Title: Rattus norvegicus Praf2, PRA1 family protein

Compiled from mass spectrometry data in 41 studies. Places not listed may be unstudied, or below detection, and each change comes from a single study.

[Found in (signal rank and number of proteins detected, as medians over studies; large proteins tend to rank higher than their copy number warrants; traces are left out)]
  cerebral cortex — rank 460 of 3900 (1 study)
  trigeminal ganglion — rank 830 of 4800 (1 study)
  cerebellar white matter — rank 890 of 4900 (1 study)
  blood — rank 500 of 1400 (1 study)
  cerebellum molecular layer — rank 1100 of 5100 (1 study)
  bone marrow mesenchymal stromal cells — rank 1600 of 7300 (1 study)
  hippocampus — rank 1500 of 5200 (6 studies, 1000 to 2700)
  glomerulus — rank 1600 of 6200 (1 study)
  cardiomyocytes — rank 1300 of 3500 (2 studies, 1200 to 1400)
  INS-1E cells — rank 1900 of 6300 (2 studies, 1700 to 2200)
  cortical neurons — rank 1700 of 4700 (1 study)
  NR8383 cells — rank 2000 of 6000 (1 study)
  medial prefrontal cortex — rank 1700 of 4500 (1 study)
  cultured neuronal cells — rank 2100 of 6300 (1 study)
  frontal cortex — rank 2000 of 5800 (2 studies, 260 to 3700)
  spinal cord — rank 2200 of 6700 (2 studies, 1200 to 3200)
  nucleus accumbens — rank 2100 of 5900 (2 studies, 1600 to 2600)
  astrocytes — rank 1700 of 3700 (1 study)
  PC12 cells — rank 1700 of 3600 (1 study)
  cardiac fibroblasts — rank 1500 of 2800 (1 study)
  lung — rank 2100 of 5100 (1 study)
  skeletal muscle — rank 1800 of 3400 (1 study)
  oligodendrocyte precursor cells — rank 1800 of 3400 (1 study)
  kidney tubules — rank 2500 of 5900 (1 study)
  medial amygdala — rank 2300 of 4500 (1 study)
  heart — rank 3200 of 6400 (3 studies, 2500 to 4200)
  primitive heart tube — rank 3500 of 7100 (1 study)
  heart primordium — rank 3700 of 7200 (1 study)
  kidney — rank 3900 of 7300 (3 studies, 2900 to 4000)
  INS-1 cells — rank 3400 of 5000 (1 study)
  left atrium — rank 3800 of 5600 (1 study)
  neurointermediate lobe of pituitary — rank 4800 of 7000 (1 study)

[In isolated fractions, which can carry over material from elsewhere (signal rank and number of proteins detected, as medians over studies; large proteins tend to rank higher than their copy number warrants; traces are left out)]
  brain, synaptic vesicles — rank 190 of 3200 (1 study)
  INS-1E cells, membranes — rank 1000 of 9300 (1 study)
  L6 myoblasts, membranes — rank 1500 of 6200 (1 study)

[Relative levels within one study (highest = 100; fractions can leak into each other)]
  skeletal muscle 100, lung 84, kidney 53, testis 40
  angiotumoroids 100, tumor cell spheroids 68, microvascular fragment spheroids 42
  fractions of INS-1E cells: membranes 100, whole 40, nucleus 17

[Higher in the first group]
  angiotumoroid (tumor cells plus microvascular fragments) vs microvascular fragment spheroid — angiotumoroids of primary rat breast tumor cells co-cultured with adipose-derived microvascular fragments in low-attachment culture vs spheroids of rat adipose-derived microvascular fragments grown in low-attachment culture — 2.4-fold (n=4)
  Tbx18 transduction vs GFP transduction — neonatal rat ventricular myocytes in culture — 1.6-fold (n=5)

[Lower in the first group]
  3 days of differentiation vs undifferentiated myoblasts — membrane-enriched fraction of rat L6 myoblast cell line differentiated into myotubes — 1.6-fold (n=3)
  7-day myotubes vs undifferentiated myoblasts — membrane-enriched fraction of rat L6 myoblast cell line differentiated into myotubes — 2.1-fold (n=3)

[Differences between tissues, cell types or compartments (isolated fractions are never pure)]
  membrane fraction vs total lysate — Rattus norvegicus INS-1E cells — 2-fold higher (n=3)
  nucleus vs total lysate — Rattus norvegicus INS-1E cells — 2.4-fold lower (n=3)
  leg muscle vs kidney — Rattus norvegicus — 2-fold higher (n=4)